MRPL17 (mitochondrial ribosomal protein L17), Sus scrofa

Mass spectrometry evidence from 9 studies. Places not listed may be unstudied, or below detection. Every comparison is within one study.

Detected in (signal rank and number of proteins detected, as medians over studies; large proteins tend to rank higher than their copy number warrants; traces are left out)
• duodenum: #1600 of 3500 (1 study)
• anterior pituitary cells: #2100 of 6400 (1 study)
• left ventricle: #2000 of 5000 (1 study)
• pancreatic ductal organoids: #2600 of 8300 (1 study)
• right ventricle: #2200 of 5000 (1 study)
• heart left ventricle: #2000 of 3500 (1 study)
• jejunum: #2000 of 3500 (1 study)
• left atrium: #2800 of 5200 (1 study)
• liver: #2900 of 5600 (1 study)
• right atrium: #2900 of 5200 (1 study)
• pancreas: #3400 of 6500 (2 studies)

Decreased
• 6 months vs 0 months old, small-body Lijiang pigs [longissimus dorsi muscle of small-body Lijiang pigs]: 2.5-fold (n=3)